Title: LDBPK_354990 Uncharacterized protein in Leishmania donovani [E9BT18]

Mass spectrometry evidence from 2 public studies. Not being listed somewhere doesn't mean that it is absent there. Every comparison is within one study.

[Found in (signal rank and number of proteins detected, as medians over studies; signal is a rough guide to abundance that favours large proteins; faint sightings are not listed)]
cultured cells  rank 1000 of 5800 (2 studies, 680 to 1400)
axenic amastigotes  rank 960 of 2500 (1 study)

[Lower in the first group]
Leishmania donovani ornithine decarboxylase deletion (del-odc) promastigotes | 24 h putrescine starvation vs putrescine-supplemented 0 h | 1.4x (n=3)
Leishmania donovani ornithine decarboxylase deletion (del-odc) promastigotes | 48 h putrescine starvation vs putrescine-supplemented 0 h | 1.8x (n=3)